# Staphylococcus aureus SAUSA300_2643 Putative chromosome partioning protein, ParB family

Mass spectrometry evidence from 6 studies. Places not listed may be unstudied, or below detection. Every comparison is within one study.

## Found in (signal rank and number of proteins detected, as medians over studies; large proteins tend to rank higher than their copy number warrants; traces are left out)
- cultured cells  #770 of 1400 (6 studies, 520 to 850)

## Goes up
- 500 µM 2,2-dipyridyl (6 h) vs untreated [Staphylococcus aureus USA300 LAC wild-type cells grown in TSB]: 1.5× (n=3)
- 6 µM L15 (5 h) vs DMSO [Staphylococcus aureus USA300 Lac (JE2) cells]: 1.5× (n=4)